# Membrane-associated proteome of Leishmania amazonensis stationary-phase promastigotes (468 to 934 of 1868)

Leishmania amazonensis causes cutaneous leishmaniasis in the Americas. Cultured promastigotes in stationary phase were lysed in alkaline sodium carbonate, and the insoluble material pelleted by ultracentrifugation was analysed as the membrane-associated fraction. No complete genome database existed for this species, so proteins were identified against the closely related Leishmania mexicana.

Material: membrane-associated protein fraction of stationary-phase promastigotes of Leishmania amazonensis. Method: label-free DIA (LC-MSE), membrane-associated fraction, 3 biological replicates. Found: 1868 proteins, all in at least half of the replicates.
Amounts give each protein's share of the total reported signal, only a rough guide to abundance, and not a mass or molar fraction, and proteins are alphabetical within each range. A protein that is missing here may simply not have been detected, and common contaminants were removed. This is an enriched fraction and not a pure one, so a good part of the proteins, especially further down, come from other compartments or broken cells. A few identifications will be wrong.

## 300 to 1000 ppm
- LinJ.01.0540 (long-chain-fatty-acid-CoA ligase, putative)
- LinJ.07.0910 (flavoprotein subunit-like protein)
- LinJ.09.0820 (oligopeptidase b)
- LinJ.10.0960 (small GTP-binding protein Rab11, putative)
- LinJ.10.1250 (Ras-related protein RabX1, putative)
- LinJ.18.0740 (Elongation factor Tu, mitochondrial, putative)
- LinJ.20.1320 (calpain-like cysteine peptidase, putative)
- LinJ.23.0230 (ATP-binding cassette protein subfamily C, member 1, putative)
- LinJ.23.0290 (ABC-thiol transporter)
- LinJ.23.1910 (V-type proton ATPase subunit a, putative)
- LinJ.24.0120 (WD40/YVTN repeat-like-containing protein)
- LinJ.24.2150 (transketolase)
- LinJ.28.1100 (ribosomal protein S20, putative)
- LinJ.29.0070 (QA-SNARE protein putative)
- LinJ.29.1880 (paraflagellar rod protein 1D, putative)
- LinJ.29.2720 (hypothetical protein, conserved)
- LinJ.30.0940 (adenosine kinase, putative)
- LinJ.30.2380 (ADP-ribosylation factor-like protein)
- LinJ.32.1770 (protein phosphatase 2C, putative)
- LinJ.33.2040 (phosphoribosylpyrophosphate synthetase, putative)
- LinJ.34.0500 (ion transporter, putative)
- LinJ.35.0770 (proteasome activator protein pa26, putative)
- LinJ.35.4340 (Present in the outer mitochondrial membrane proteome 6)
- LinJ.35.4700 (chaperone protein DnaJ, putative)
- LmxM.04.0630 (hypothetical protein, conserved)
- LmxM.04.1160 (fructose-1,6-bisphosphatase, cytosolic, putative)
- LmxM.05.0180 (dihydrolipoamide branched chain transacylase, putative)
- LmxM.05.0680 (sre-2/carboxylate carrier-like protein)
- LmxM.06.0120 (cyclophilin)
- LmxM.06.0360 (hypothetical protein, conserved)
- LmxM.06.1050 (protein disulfide isomerase)
- LmxM.07.0080 (Golgi/lysosome glycoprotein 1, putative)
- LmxM.07.0650 (vacuolar-type Ca2+-ATPase, putative)
- LmxM.08.0200 (Inositol phosphosphingolipids phospholipase C)
- LmxM.08.0550 (translation initiation factor-like protein)
- LmxM.08_29.1520 (major facilitator superfamily, putative)
- LmxM.08_29.1600 (endomembrane protein 70, putative)
- LmxM.08_29.2120 (VIT family, putative)
- LmxM.09.0010 (hypothetical protein, conserved)
- LmxM.10.0510 (glycerol-3-phosphate dehydrogenase)
- LmxM.11.0580 (cytochrome b5, putative)
- LmxM.11.1160 (protein transport protein SEC31, putative)
- LmxM.12.0210 (proteasome regulatory ATPase subunittcc1l8.3, putative)
- LmxM.12.0530 (glucose-6-phosphate isomerase)
- LmxM.13.0160 (protein kinase A regulatory subunit)
- LmxM.13.1090 (proteasome regulatory ATPase subunit 2, putative)
- LmxM.13.1360 (hypothetical protein, conserved)
- LmxM.13.1660 (chaperonin TCP20, putative)
- LmxM.14.0810 (kinesin, putative)
- LmxM.14.1220 (hypothetical protein, conserved)
- LmxM.15.0410 (hypothetical protein, conserved)
- LmxM.15.0580 (signal peptidase subunit, putative)
- LmxM.15.1000 (60S ribosomal protein L6, putative)
- LmxM.16.1490 (hypothetical protein, conserved)
- LmxM.16.1660 (Flagellar Member 3)
- LmxM.17.0140 (peptidase t, putative)
- LmxM.17.0410 (hypothetical protein, conserved)
- LmxM.17.0600 (P-type ATPase, putative)
- LmxM.18.0010 (kinetoplast polyadenylation/uridylation factor 1)
- LmxM.18.0330 (DnaJ domain containing protein, putative)
- LmxM.18.0560 (vacuolar ATP synthase subunit c, putative)
- LmxM.18.0990 (UTP-glucose-1-phosphate uridylyltransferase 2, putative)
- LmxM.19.0140 (Associated kinase of Tb14-3-3, putative)
- LmxM.20.0240 (transmembrane protein, putative)
- LmxM.20.0990 (hypothetical protein, unknown function)
- LmxM.20.1400 (paralyzed flagella protein 16)
- LmxM.21.0380 (Protein of unknown function (DUF667), putative)
- LmxM.21.1090 (T-complex protein 1, delta subunit, putative)
- LmxM.21.1250 (adenylate kinase, putative)
- LmxM.21.1470 (hypothetical protein, conserved)
- LmxM.22.0770 (NADH-cytochrome b5 reductase, putative)
- LmxM.23.0380 (ATP-binding cassette protein subfamily G, member 5)
- LmxM.23.0560 (kinesin-C)
- LmxM.24.0520 (DNAJ domain protein, putative)
- LmxM.24.0720 (mitochondrial translocase subunit, putative)
- LmxM.24.1250 (amastin-like surface protein-like protein)
- LmxM.24.1500 (IgE-dependent histamine-releasing factor, putative)
- LmxM.24.1630 (Succinate dehydrogenase)
- LmxM.25.1130 (cytochrome oxidase subunit VII)
- LmxM.25.2410 (hypothetical protein, conserved)
- LmxM.26.0500 (hypothetical protein, conserved)
- LmxM.26.0810 (type II (glutathione peroxidase-like) tryparedoxin peroxidase)
- LmxM.26.1950 (microtubule-associated protein, putative)
- LmxM.27.0180 (hypothetical protein, conserved)
- LmxM.27.0840 (hypothetical protein, conserved)
- LmxM.27.0870 (Repeat of unknown function (DUF1126)/EF-hand domain pair, putative)
- LmxM.27.0880 (2-oxoglutarate dehydrogenase subunit, putative)
- LmxM.27.1260 (T-complex protein 1, beta subunit, putative)
- LmxM.27.2090 (hypothetical protein, conserved)
- LmxM.27.2300 (transcription elongation regulator-like protein)
- LmxM.28.0110 (proteasome beta 3 subunit, putative)
- LmxM.28.0480 (carbonic anhydrase-like protein)
- LmxM.28.0930 (Mitochondrial import receptor subunit ATOM46, putative)
- LmxM.28.1250 (hypothetical protein, conserved)
- LmxM.28.1530 (DEAD box RNA helicase, putative)
- LmxM.28.2430 (Vacuolar proton pump subunit B, putative)
- LmxM.28.2580 (leucine-rich repeat protein, putative)
- LmxM.28.2880 (dynein heavy chain, putative)
- LmxM.29.0580 (AMP-binding enzyme, putative)
- LmxM.29.0880 (adenosine kinase, putative)
- LmxM.29.2850 (hypothetical protein, conserved)
- LmxM.29.3390 (CAS/CSE/importin domain protein, putative)
- LmxM.29.3720 (60S acidic ribosomal protein P2, putative)
- LmxM.30.0050 (cyclophilin, putative)
- LmxM.30.2280 (ADP-ribosylation factor, putative)
- LmxM.30.2330 (3,2-trans-enoyl-CoA isomerase, mitochondrial precursor, putative)
- LmxM.30.2650 (acetoin dehydrogenase e3 component-like protein)
- LmxM.31.0840 (hypothetical protein, conserved)
- LmxM.31.1480 (hypothetical protein, conserved)
- LmxM.31.2920 (hypothetical protein, conserved)
- LmxM.32.0830 (2,4-dienoyl-coa reductase fadh1, putative)
- LmxM.32.1200 (ATPase family associated with various cellular activities (AAA), putative)
- LmxM.32.1530 (PRA1 family protein, putative)
- LmxM.32.1955 (60S ribosomal protein L37)
- LmxM.32.2440 (hypothetical protein, conserved)
- LmxM.32.2600 (enoyl-CoA hydratase/Enoyl-CoA isomerase/3- hydroxyacyl-CoA dehydrogenase, putative)
- LmxM.32.2740 (translation initiation factor IF-2, putative)
- LmxM.32.3160 (hypothetical protein, conserved)
- LmxM.33.0140 (malate dehydrogenase)
- LmxM.33.3040 (hypothetical protein, conserved)
- LmxM.33.3890 (hypothetical protein, conserved)
- LmxM.34.0100 (ubiquinol-cytochrome c reductase complex 14kD subunit, putative)
- LmxM.34.0950 (cell cycle sequence binding phosphoprotein (RBP33), putative)
- LmxM.34.1130 (oligosaccharyl transferase-like protein)
- LmxM.34.1220 (short chain dehydrogenase, putative)
- LmxM.34.1260 (ATPase family associated with various cellular activities (AAA), putative)
- LmxM.34.1410 (threonyl-tRNA synthetase, putative)
- LmxM.34.1770 (hypothetical protein, conserved)
- LmxM.34.1830 (hypothetical protein, conserved)
- LmxM.34.1850 (ER--golgi transport protein gp25L, putative)
- LmxM.34.2110 (hypothetical protein, conserved)
- LmxM.34.3290 (60S ribosomal subunit protein L31, putative)
- LmxM.34.4350 (PGAP1-like protein, putative)
- LmxM.34.5330 (isopentenyl-diphosphate delta-isomerase (type II), putative)
- LmxM.36.0360 (Integral membrane protein DUF106, putative)
- LmxM.36.0950 (dynein heavy chain, putative)
- LmxM.36.1020 (hypothetical protein, conserved)
- LmxM.36.1750 (hypothetical protein, conserved)
- LmxM.36.2570 (membrane-bound acid phosphatase precursor)
- LmxM.36.3210 (14-3-3 protein 1, putative)
- LmxM.36.3470 (2-oxoglutarate dehydrogenase E1 component, putative)
- LmxM.36.6060 (eukaryotic translation initiation factor 4 gamma 4)

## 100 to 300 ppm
- LinJ.02.0340 (proteasome regulatory non-ATPase subunit 6, putative)
- LinJ.03.0220 (long chain fatty Acyl CoA synthetase, putative)
- LinJ.04.0540 (TPR repeat/Tetratricopeptide repeat, putative)
- LinJ.05.1070 (Legume-like lectin family, putative)
- LinJ.07.1140 (nucleolar RNA-binding protein, putative)
- LinJ.07.1210 (cation-transporting ATPase, putative)
- LinJ.10.0100 (PSP1 C-terminal conserved region, putative)
- LinJ.10.0370 (S-adenosylmethionine transporter)
- LinJ.12.0100 (ornithine decarboxylase, putative)
- LinJ.12.0300 (CCR4-NOT transcription complex subunit 2, putative)
- LinJ.13.0560 (mannose-specific lectin, putative)
- LinJ.14.1450 (myo-inositol-1-phosphate synthase)
- LinJ.15.1070 (glutamate dehydrogenase)
- LinJ.15.1320 (ubiquitin hydrolase, putative)
- LinJ.15.1540 (cAMP specific phosphodiesterase, putative)
- LinJ.16.1510 (paraflagellar rod protein 2C)
- LinJ.17.0130 (receptor-type adenylate cyclase, putative)
- LinJ.17.0870 (GMP reductase)
- LinJ.21.0550 (DnaJ protein, putative)
- LinJ.21.0860 (hypothetical protein, conserved)
- LinJ.21.1320 (cdc2-related kinase 1)
- LinJ.21.1330 (T-complex protein 1, delta subunit, putative)
- LinJ.21.1740 (hypothetical protein, conserved)
- LinJ.21.1840 (Present in the outer mitochondrial membrane proteome 19)
- LinJ.21.2140 (ATP synthase F1 subunit gamma protein, putative)
- LinJ.22.1260 (centrin-4, putative)
- LinJ.23.0020 (hypothetical protein, conserved)
- LinJ.24.0040 (60S ribosomal protein L17, putative)
- LinJ.24.1920 (hypothetical predicted multi-pass transmembrane protein)
- LinJ.25.0540 (ABC transporter, mitochondrial, putative)
- LinJ.25.0780 (protein phosphatase, putative)
- LinJ.25.2100 (hypothetical protein, conserved)
- LinJ.25.2120 (hypothetical protein, conserved)
- LinJ.25.2170 (hypothetical protein, conserved)
- LinJ.25.2520 (hypothetical protein, conserved)
- LinJ.26.0790 (aspartate--ammonia ligase, putative)
- LinJ.26.1020 (hypothetical protein, conserved)
- LinJ.27.0750 (phosphatidylinositol (3,5) kinase, putative)
- LinJ.28.0650 (dynein heavy chain, putative)
- LinJ.28.2320 (Mitochondrial import receptor subunit ATOM69, putative)
- LinJ.28.3060 (heat-shock protein hsp70, putative)
- LinJ.29.1400 (carnitine/choline acetyltransferase, putative)
- LinJ.29.2420 (enoyl-CoA hydratase/isomerase-like protein)
- LinJ.30.0120 (alkyldihydroxyacetonephosphate synthase)
- LinJ.30.2920 (aldehyde dehydrogenase, putative)
- LinJ.30.3580 (S-adenosylmethionine synthetase)
- LinJ.31.2720 (acetoin dehydrogenase e3 component-like protein)
- LinJ.31.3080 (acetyl-CoA carboxylase)
- LinJ.32.0430 (kinesin motor domain containing protein, putative)
- LinJ.32.0790 (nuclear RNA binding domain)
- LinJ.32.3070 (hypothetical protein, conserved)
- LinJ.32.4020 (myosin XXI, putative)
- LinJ.34.0410 (hypothetical protein, unknown function)
- LinJ.34.0780 (CBF/Mak21 family, putative)
- LinJ.34.0950 (ubiquitin-conjugating enzyme E2, putative)
- LinJ.34.1060 (p-glycoprotein)
- LinJ.34.1230 (hypothetical protein, conserved)
- LinJ.34.2370 (Coiled-coil and C2 domain-containing protein)
- LinJ.34.2440 (ruvB-like DNA helicase, putative)
- LinJ.34.3700 (hypothetical protein, conserved)
- LinJ.35.1030 (casein kinase, putative)
- LinJ.35.1540 (rieske iron-sulfur protein, mitochondrial precursor, putative)
- LinJ.35.2760 (QA-SNARE protein putative)
- LinJ.35.3840 (60S ribosomal protein L23, putative)
- LinJ.35.4060 (protein kinase A catalytic subunit isoform 1)
- LinJ.36.2640 (Nucleoporin NUP96)
- LinJ.36.2850 (mitochondrial ATP-dependent zinc metallopeptidase, putative)
- LinJ.36.3450 (hypothetical protein, conserved)
- LinJ.36.3540 (hypothetical protein, conserved)
- LinJ.36.5380 (kinesin-D)
- LinJ.36.5620 (NADH dehydrogenase, putative)
- LmxM.01.0335 (Mitochondrial pyruvate carrier 1)
- LmxM.01.0390 (hypothetical protein, conserved)
- LmxM.01.0410 (hypothetical protein)
- LmxM.01.0460 (conserved protein)
- LmxM.01.0640 (HSP70-like protein)
- LmxM.03.0080 (glycerol-3-phosphate acyl transferase)
- LmxM.03.0200 (delta-1-pyrroline-5-carboxylate dehydrogenase, putative)
- LmxM.04.0010 (organelle-type calcium ATPase)
- LmxM.04.0030 (cAMP-specific phosphodiesterase, putative)
- LmxM.05.0030 (small GTP-binding protein, putative)
- LmxM.05.0350 (trypanothione reductase)
- LmxM.05.0580 (hypothetical protein, conserved)
- LmxM.05.0880 (hypothetical protein, conserved)
- LmxM.05.0890 (CPSF A subunit region, putative)
- LmxM.05.1070a (hypothetical protein)
- LmxM.05.1080 (Phosphatidylinositol 4-phosphate 5-kinase, putative)
- LmxM.06.0560 (deoxyuridine triphosphatase, putative)
- LmxM.06.0570 (60S ribosomal protein L23a, putative)
- LmxM.06.1100 (peripherally associated ATOM36)
- LmxM.06.1120 (hypothetical protein, conserved)
- LmxM.07.0120 (Sec7 domain containing protein, putative)
- LmxM.07.0310 (paraflagellar rod protein, putative)
- LmxM.07.0460 (acyl-CoA dehydrogenase, mitochondrial precursor, putative)
- LmxM.07.0630 (vacuolar-type Ca2+-ATPase, putative)
- LmxM.07.0670 (Qa-SNARE protein, putative)
- LmxM.07.1000 (RNA binding protein-like protein)
- LmxM.07.1090 (fatty acid desaturase, putative)
- LmxM.08.0320 (mitochondrial associated ribonuclease, putative)
- LmxM.08.1070 (cathepsin L-like protease, putative)
- LmxM.08.1120 (Repeat of unknown function (DUF1126), putative)
- LmxM.08_29.0150 (Putative intraflagellar transport protein B2)
- LmxM.08_29.0220 (protein transport protein Sec24A, putative)
- LmxM.08_29.0820 (CPC cysteine peptidase, Clan CA, family C1, Cathepsin B-like)
- LmxM.08_29.0940 (hypothetical protein, conserved)
- LmxM.08_29.1860 (hypothetical protein, conserved)
- LmxM.08_29.2190 (hypothetical protein, conserved)
- LmxM.08_29.2200 (dynamin-1-like protein)
- LmxM.09.0070 (RNA helicase, putative)
- LmxM.09.0220 (hypothetical protein, conserved)
- LmxM.09.0970 (elongation factor-1 gamma)
- LmxM.10.0180 (leucine-rich repeat protein, putative)
- LmxM.10.0490 (mitogen-activated protein kinase)
- LmxM.11.0260 (hypothetical protein, conserved)
- LmxM.11.0480 (mRNA cap guanine-N7 methyltransferase, putative)
- LmxM.11.0790 (hypothetical protein, conserved)
- LmxM.12.0040 (Mitochondrial SSU ribosomal protein 29, putative)
- LmxM.12.0400 (3'-nucleotidase/nuclease, putative)
- LmxM.12.0540 (Present in the outer mitochondrial membrane proteome 18)
- LmxM.12.0660 (ser/thr protein phosphatase, putative)
- LmxM.12.0980 (promastigote surface antigen 38S)
- LmxM.13.0140 (hypothetical protein, conserved)
- LmxM.13.0220 (ras-related protein RAB5B, putative)
- LmxM.13.0710 (Putative GTPase activating protein for Arf, putative)
- LmxM.13.0880 (hypothetical protein, conserved)
- LmxM.13.0980 (amp deaminase-like protein)
- LmxM.13.1050 (Dpy-30 motif containing protein, putative)
- LmxM.13.1100 (leucyl-tRNA synthetase, putative)
- LmxM.13.1350 (AAA domain/Dpy-30 motif containing protein, putative)
- LmxM.13.1380 (endomembrane protein, putative)
- LmxM.13.1580 (ubiquitin-conjugating enzyme, putative)
- LmxM.14.0030 (hypothetical protein, conserved)
- LmxM.14.0410 (Protein of unknown function (DUF1253), putative)
- LmxM.14.0530 (Ion channel, putative)
- LmxM.14.0670 (fatty acid elongase, putative)
- LmxM.14.1060 (dynein heavy chain, putative)
- LmxM.14.1340 (delta-6 fatty acid desaturase, putative)
- LmxM.14.1360 (myo-inositol-1-phosphate synthase)
- LmxM.14.1430 (hypothetical protein, conserved)
- LmxM.15.0370 (60S acidic ribosomal protein, putative)
- LmxM.15.0540 (hypothetical protein, conserved)
- LmxM.15.0890 (ABC transporter, putative)
- LmxM.15.1040 (tryparedoxin peroxidase)
- LmxM.15.1160 (tryparedoxin peroxidase)
- LmxM.15.1203 (60S acidic ribosomal protein P2)
- LmxM.15.1450 (proliferative cell nuclear antigen (PCNA), putative)
- LmxM.15.1480 (cAMP specific phosphodiesterase, putative)
- LmxM.15.1481 (cAMP specific phosphodiesterase, putative)
- LmxM.16.0400 (hypothetical protein, conserved)
- LmxM.16.0950 (sucrose-phosphate synthase-like protein)
- LmxM.16.0970 (hypothetical protein, conserved)
- LmxM.16.1230 (hypothetical protein, conserved)
- LmxM.16.1360 (amidase, putative)
- LmxM.16.1530 (endoplasmic reticulum oxidoreductin, putative)
- LmxM.16.1550 (hypothetical protein, conserved)
- LmxM.17.1290 (eukaryotic translation initiation factor 3 subunit b)
- LmxM.18.0090 (alpha glucosidase II subunit, putative)
- LmxM.18.0510 (aconitase, putative)
- LmxM.18.0700 (HEAT repeats, putative)
- LmxM.18.1370 (heat shock protein, putative)
- LmxM.18.1520 (P-type H+-ATPase, putative)
- LmxM.18.1590 (hypothetical protein, unknown function)
- LmxM.19.0090 (hypothetical protein, conserved)
- LmxM.19.0260 (C-terminal motor kinesin, putative)
- LmxM.19.0520 (hypothetical protein, conserved)
- LmxM.19.0985 (4-coumarate:coa ligase-like protein)
- LmxM.19.0995 (4-coumarate:coa ligase-like protein)
- LmxM.19.1350 (phosphatidic acid phosphatase protein-like protein)
- LmxM.20.0150 (Domain of unknown function (DUF1736), putative)
- LmxM.20.0260 (Midasin, putative)
- LmxM.20.0350 (major facilitator superfamily, putative)
- LmxM.20.0510 (SSU ribosomal protein, mitochondrial, putative)
- LmxM.20.0810 (vesicular-fusion protein nsf, putative)
- LmxM.20.1110 (hypothetical protein, conserved)
- LmxM.20.1280 (calpain-like cysteine peptidase, putative)
- LmxM.20.1350 (coatomer beta subunit, putative)
- LmxM.21.0180 (CHAT domain containing protein, putative)
- LmxM.21.0310 (hypothetical protein, conserved)
- LmxM.21.0550 (dihydrolipoamide acetyltransferase precursorlike protein)
- LmxM.21.0850 (xanthine phosphoribosyltransferase)
- LmxM.21.0980 (intraflagellar transport protein 172, putative)
- LmxM.21.1240 (Flagellum attachment zone protein 6)
- LmxM.22.0620 (proteasome regulatory ATPase subunit 5, putative)
- LmxM.22.0780 (NADH-cytochrome b5 reductase, putative)
- LmxM.23.0760 (mitochondrial RNA binding protein, putative)
- LmxM.23.1165 (coronin, putative)
- LmxM.23.1190 (hypothetical protein, conserved)
- LmxM.23.1750 (hypothetical protein, conserved)
- LmxM.24.0450 (Protein of unknown function (DUF3184), putative)
- LmxM.24.0640 (Kinesin-13 3, putative)
- LmxM.24.0761 (malic enzyme)
- LmxM.24.1640 (Male sterility protein, putative)
- LmxM.25.0120 (electron transfer flavoprotein, putative)
- LmxM.25.0200 (Putative intraflagellar transport protein F6)
- LmxM.25.0670 (epsin, putative)
- LmxM.25.2010 (2,4-dihydroxyhept-2-ene-1,7-dioic acid aldolase, putative)
- LmxM.25.2020 (hypothetical protein, conserved)
- LmxM.25.2230 (glycosome import protein, putative)
- LmxM.26.0140 (adenine phosphoribosyltransferase)
- LmxM.26.0440 (hypothetical protein, conserved)
- LmxM.26.0660 (protein disulfide isomerase, putative)
- LmxM.26.1040 (hypothetical protein, conserved)
- LmxM.26.1540 (glutaredoxin, putative)
- LmxM.26.1570 (thimet oligopeptidase, putative)
- LmxM.26.1610 (Proline dehydrogenase, mitochondrial)
- LmxM.26.1940 (Thioesterase-like superfamily, putative)
- LmxM.27.0160 (SET domain containing protein, putative)
- LmxM.27.0630 (Mitochondrial SSU ribosomal protein, putative)
- LmxM.27.0670 (amino acid permease, putative)
- LmxM.27.1020 (hypothetical protein, conserved)
- LmxM.27.1070 (vesicular-fusion ATPase-like protein, putative)
- LmxM.27.1220 (hypothetical protein, conserved)
- LmxM.27.1250 (Serine-threonine kinase receptor-associated protein, putative)
- LmxM.27.1460 (proteasome regulatory non-ATP-ase subunit 3, putative)
- LmxM.27.1630 (inner dynein arm I1 intermediate chain, axonemal)
- LmxM.27.2330 (GTP binding protein, putative)
- LmxM.27.2360 (hypothetical protein, conserved)
- LmxM.28.0450 (DIS3-like exonuclease, putative)
- LmxM.28.0570 (major surface protease gp63, putative)
- LmxM.28.1550 (hypothetical protein, conserved)
- LmxM.28.2080 (DEAD-box ATP-dependent RNA helicase, mitochondrial)
- LmxM.28.2200 (Mannosyl oligosaccharide glucosidase, putative)
- LmxM.28.2910 (glutamate dehydrogenase, putative)
- LmxM.29.0240 (hypothetical protein, conserved)
- LmxM.29.0460 (aspartyl-tRNA synthetase, putative)
- LmxM.29.0730 (co-chaperone GrpE, putative)
- LmxM.29.0750 (4-methyl-5(beta-hydroxyethyl)-thiazole monophosphate synthesis protein, putative)
- LmxM.29.0760 (hypothetical protein, conserved)
- LmxM.29.0805 (hypothetical protein, conserved)
- LmxM.29.2630 (replication factor C, subunit 2, putative)
- LmxM.29.2740 (TPR domain protein, conserved)
- LmxM.29.3310 (MORN repeat-containing protein 1)
- LmxM.29.3320 (hypothetical protein, conserved)
- LmxM.29.3380 (PAS-domain containing phosphoglycerate kinase, putative)
- LmxM.29.3410 (hypothetical protein, conserved)
- LmxM.29.3430 (protein mkt1, putative)
- LmxM.30.0010 (5-methyltetrahydropteroyltriglutamate--homocyst ei nemethyltransferase, putative)
- LmxM.30.0110 (intergrin alpha chain protein, putative)
- LmxM.30.0190 (nucleolar protein, putative)
- LmxM.30.1880 (mannosyltransferase-like protein)
- LmxM.30.2310 (3'-nucleotidase/nuclease)
- LmxM.30.3150 (hypothetical protein, conserved)
- LmxM.31.0090 (hypothetical protein, conserved)
- LmxM.31.1000 (chaperonin containing t-complex protein, putative)
- LmxM.31.1500 (Metalloprotease M41 FtsH, putative)
- LmxM.31.1770 (phosphatidylethanolamine-binding protein, putative)
- LmxM.31.1850 (Chaperonin HSP60, mitochondrial)
- LmxM.31.2500 (hypothetical protein, conserved)
- LmxM.31.2780 (Nucleoporin NUP109)
- LmxM.31.3230 (dynein light intermediate chain, putative)
- LmxM.31.3260 (glucosamine-6-phosphate isomerase, putative)
- LmxM.31.3870 (myosin XXI, putative)
- LmxM.32.0010 (hypothetical protein, conserved)
- LmxM.32.0240 (thiol-dependent reductase 1)
- LmxM.32.0260 (RGG-containing protein 2, putative)
- LmxM.32.0295 (autophagocytosis protein, putative)
- LmxM.32.0410 (DNA mismatch repair protein MSH2, putative)
- LmxM.32.1140 (hypothetical protein, conserved)
- LmxM.32.1270 (hypothetical protein, conserved)
- LmxM.32.2430 (hypothetical protein, conserved)
- LmxM.32.2540 (metallo-peptidase, Clan MA(E) Family M32)
- LmxM.32.2620 (signal recognition particle receptor beta subunit, putative)
- LmxM.32.3090 (Holliday-junction resolvase-like of SPT6/SH2 domain containing protein, putative)
- LmxM.32.3270 (fatty acid desaturase, putative)
- LmxM.33.0380 (hypothetical protein, unknown function)
- LmxM.33.0390 (hypothetical protein, unknown function)
- LmxM.33.0650 (proteasome regulatory non-ATPase subunit 11, putative)
- LmxM.33.0680 (Flagellar attachment zone protein 1, putative)
- LmxM.33.1415 (d-isomer specific 2-hydroxyacid dehydrogenase- like protein)
- LmxM.33.2200 (thioredoxin, putative)
- LmxM.33.3190 (NAD dependent epimerase/dehydratase family, putative)
- LmxM.33.3380 (aldose 1-epimerase-like protein)
- LmxM.33.3420 (metallo-beta-lactamase superfamily, putative)
- LmxM.33.4160 (dynein heavy chain, putative)
- LmxM.34.0020 (pyruvate kinase)
- LmxM.34.0050 (2-oxoisovalerate dehydrogenase beta subunit, mitochondrial precursor, putative)
- LmxM.34.0710 (Endonuclease/Exonuclease/phosphatase family, putative)
- LmxM.34.0970 (aldose 1-epimerase, putative)
- LmxM.34.1140 (oligosaccharyl transferase-like protein)
- LmxM.34.1210 (Degradation arginine-rich protein for mis-folding, putative)
- LmxM.34.2120 (R-SNARE protein, putative)
- LmxM.34.2400 (Flagellar Member 5)
- LmxM.34.2580 (hypothetical protein, conserved)
- LmxM.34.2720 (QA-SNARE protein putative)
- LmxM.34.3060 (ubiquitin-activating enzyme E1, putative)
- LmxM.34.3080 (glycerol kinase, glycosomal, putative)
- LmxM.34.3460 (peroxidase, putative)
- LmxM.34.3720 (hypothetical protein, conserved)
- LmxM.34.3860 (T-complex protein 1, eta subunit, putative)
- LmxM.34.3900 (hypothetical protein, conserved)
- LmxM.34.4000 (protein kinase, putative)
- LmxM.34.4060 (Regulatory subunit of type II PKA R-subunit, putative)
- LmxM.34.4300 (hypothetical protein, conserved)
- LmxM.34.4340 (hypothetical protein, conserved)
- LmxM.34.4700 (Kinesin-13 6, putative)
- LmxM.34.4750 (glyceraldehyde-3-phosphate dehydrogenase-like protein)
- LmxM.34.4770 (peptidyl-prolyl cis-trans isomerase (cyclophilin- 40), putative)
- LmxM.34.5340 (Dynein heavy chain and region D6 of dynein motor/Ankyrin repeats (3 copies), putative)
- LmxM.36.0060 (L-ribulokinase, putative)
- LmxM.36.0070 (stress-inducible protein STI1 homolog)
- LmxM.36.0220 (dolichyl-phosphate beta-D-mannosyltransferase precursor, conserved)
- LmxM.36.0810 (hypothetical protein, conserved)
- LmxM.36.1000 (intraflagellar transport protein 122, putative)
- LmxM.36.1140 (short chain 3-hydroxyacyl-CoA dehydrogenase, putative)
- LmxM.36.1180 (hypothetical protein, conserved)
- LmxM.36.1430 (translation elongation factor 1-beta, putative)
- LmxM.36.1520 (Serine/threonine-protein kinase NEK17, putative)
- LmxM.36.2510 (Nucleoporin NUP96)
- LmxM.36.2590 (membrane-bound acid phosphatase 2, putative)
- LmxM.36.2830 (pre-mRNA splicing factor ATP-dependent RNA helicase, putative)
- LmxM.36.3100 (ATP synthase, putative)
- LmxM.36.3280 (Enoyl-CoA hydratase/isomerase family/2-enoyl-CoA Hydratase C-terminal region, putative)
- LmxM.36.3570 (signal recognition particle receptor like protein, putative)
- LmxM.36.3590 (cysteine synthase, putative)
- LmxM.36.3750 (40S ribosomal protein S27-1, putative)
- LmxM.36.4170 (oxidoreductase, putative)
- LmxM.36.4430 (asparaginase-like protein)
- LmxM.36.4460 (hypothetical protein, conserved)
- LmxM.36.5360 (ubiquinone biosynthesis methyltransferase, putative)
- LmxM.36.5820 (mkiaa0324 protein-like protein)
- LmxM.36.5870 (hypothetical protein, conserved)
- LmxM.36.6100 (CCR4-NOT transcription complex subunit 10, putative)
- LmxM.36.6380 (rib72 protein-like protein)
- LmxM.36.6660 (methyltransferase, putative)
- LmxM.36.6730 (hypothetical protein, conserved)